# Equus caballus PTGES3 Prostaglandin E synthase 3

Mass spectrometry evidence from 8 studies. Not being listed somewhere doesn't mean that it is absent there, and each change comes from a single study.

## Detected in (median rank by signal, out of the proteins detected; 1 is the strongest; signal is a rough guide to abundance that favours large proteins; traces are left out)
• endometrium — #250 of 2000 (1 study)
• superficial digital flexor tendon — #380 of 4600 (1 study)
• common digital extensor tendon — #440 of 3800 (1 study)
• deep digital flexor tendon — #470 of 3900 (1 study)
• articular cartilage — #430 of 3000 (1 study)
• left atrium — #730 of 3100 (3 studies, 360 to 1000)
• right atrium — #910 of 3900 (2 studies, 720 to 1100)
• right ventricle — #1100 of 4600 (1 study)
• dental pulp — #480 of 880 (1 study)
• left ventricle — #1000 of 3600 (2 studies, 920 to 1100)
• myofibroblasts — #970 of 3200 (1 study)